Saccharomyces cerevisiae MET5 Sulfite reductase [NADPH] subunit beta [P47169]

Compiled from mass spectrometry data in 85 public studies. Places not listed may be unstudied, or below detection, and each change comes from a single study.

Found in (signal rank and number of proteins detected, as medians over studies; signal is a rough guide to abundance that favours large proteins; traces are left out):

- cultured cells | rank 620 of 3200 (75 studies, middle half 310 to 1300)
- meiotic cells | rank 980 of 2600 (1 study)
- colonies | rank 1400 of 2500 (1 study)

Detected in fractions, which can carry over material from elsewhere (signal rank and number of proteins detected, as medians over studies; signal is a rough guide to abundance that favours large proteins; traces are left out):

- cultured cells, cytosol | rank 280 of 2600 (1 study)
- cultured cells, chromatin | rank 610 of 4300 (2 studies, 240 to 990)
- cultured cells, soluble fraction | rank 510 of 1800 (1 study)
- cultured cells, mitochondria | rank 950 of 4100 (1 study)

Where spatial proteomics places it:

- cytosol | yeast cells

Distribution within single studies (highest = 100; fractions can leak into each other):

- fractions of cultured cells: whole 100, crude membranes 18, carbonate-washed membranes 16, ER membranes, Rtn1 immunoisolation 16
- fractions of cultured cells: cytosol 100, 3,000 g pellet 7, 1,000 g pellet 4, 12,000 g pellet 3, down to 6,000 g pellet 1

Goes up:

- wild-type Saccharomyces cerevisiae cells grown in SCD medium | rpn4 deletion vs wild type, both untreated | 2.5-fold (n=4)
- Saccharomyces cerevisiae cells | 42 °C for 60 min vs 25 °C, Hsf1-depleted Msn2/4-deleted cells | 3.6-fold (n=3)
- Saccharomyces cerevisiae cells | 2 h recovery vs YPE growth, wild type | 1.6-fold (n=3)
- Saccharomyces cerevisiae cells | PAN3 deletion vs wild type | 1.8-fold (n=4)
- Saccharomyces cerevisiae W303-derived yeast cells | pho81 deletion vs wild type, both under phosphate starvation | 2-fold (n=3)
- Saccharomyces cerevisiae W303-derived yeast cells | atg13 pho81 double deletion vs wild type, both under phosphate starvation | 1.9-fold (n=3)

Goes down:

- whole-cell extract of alpha-factor G1-arrested Saccharomyces cerevisiae cells | Zeocin vs untreated, in wild-type cells | 1.3-fold (n=3)
- whole-cell extract of alpha-factor G1-arrested Saccharomyces cerevisiae cells | Zeocin vs untreated, in arp8 deletion cells | 1.4-fold (n=3)
- Saccharomyces cerevisiae W303-derived yeast cells | atg13 deletion vs wild type, both under nitrogen starvation | 1.6-fold (n=3)
- Saccharomyces cerevisiae W303-derived yeast cells | atg13 pho81 double deletion vs wild type, both under nitrogen starvation | 1.7-fold (n=3)
- whole cells of Saccharomyces cerevisiae strain BY4741 | oleate vs glucose as carbon source | 5.2-fold (n=4)
- haploid Saccharomyces cerevisiae cells grown in SCD medium | glucose starvation in SC medium for 20 h vs exponential growth in glucose medium | 1.6-fold (n=4)
- haploid Saccharomyces cerevisiae cells grown in SCD medium | prior heat shock vs no heat shock, 1 h glucose starvation | 1.5-fold (n=4)

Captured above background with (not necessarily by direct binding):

- anti-HA pull-downs from Saccharomyces cerevisiae cell lysates | HA-PUB1 mutant N pull-down vs background control pull-down | 2.7-fold (n=5)
- GFP-trap pull-downs from Saccharomyces cerevisiae W303 cells | Mcm4-GFP pull-down vs untagged control, both untreated | 4.7-fold (n=4)
- GFP-trap pull-downs from Saccharomyces cerevisiae W303 cells | Mcm4-GFP pull-down vs untagged control, both with MMS | 5.9-fold (n=3)
- anti-ALFA pull-downs from Saccharomyces cerevisiae cells | ALFA-tagged Lcb1 lacking transmembrane helix 1 pull-down vs untagged control pull-down | 3.3-fold (n=3)

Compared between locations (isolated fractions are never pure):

- Saccharomyces cerevisiae cells expressing Elo3 bait grown in SCD complete medium | Elo3-isolated ER membranes vs whole cell lysate | 2.2-fold lower (n=3)
- Saccharomyces cerevisiae cells expressing Rtn1 bait grown in SCD complete medium | Rtn1-isolated ER membranes vs whole cell lysate | 2.5-fold lower (n=3)